**PC 18:1_18:3**

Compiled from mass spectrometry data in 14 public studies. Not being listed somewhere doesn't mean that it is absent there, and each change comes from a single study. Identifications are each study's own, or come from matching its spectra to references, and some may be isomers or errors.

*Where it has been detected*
* blood plasma (Homo sapiens)	2 studies
* skeletal muscle (Danio rerio)	1 study
* tongue (Homo sapiens)	1 study
* subcutaneous adipose tissue (Homo sapiens)	1 study
* visceral adipose tissue (Homo sapiens)	1 study
* blood serum (Homo sapiens)	1 study
* MCF-7 cells (Homo sapiens)	1 study
* T-47D cells (Homo sapiens)	1 study
* A549 cells (Homo sapiens)	1 study
* RCC4 cells (Homo sapiens)	1 study
* bone marrow-derived macrophages (Mus musculus)	1 study
* liver (Mus musculus)	1 study
* brain (Mus musculus)	1 study
* hippocampus (Mus musculus)	1 study
* isocortex (Mus musculus)	1 study
* blood plasma (Mus musculus)	1 study
* white adipose tissue (Myotis lucifugus)	1 study

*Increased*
* high-fat diet for 10 weeks vs chow diet, both in adult mice — blood plasma of male C57BL/6 mice — 1.6× (n=10)
* TLR7 ligand (48 h) vs untreated — bone marrow-derived macrophages differentiated in culture from C57BL/6J mice — 1.6× (n=4)
* interferon-gamma vs untreated, in IFNAR knockout cells — bone marrow-derived macrophages from C57BL/6J mice, IFNAR knockout — 1.5× (n=4)

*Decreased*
* TLR4 ligand plus interferon-gamma vs untreated, in IFNAR knockout cells — bone marrow-derived macrophages from C57BL/6J mice, IFNAR knockout — quantified only in untreated (n=4)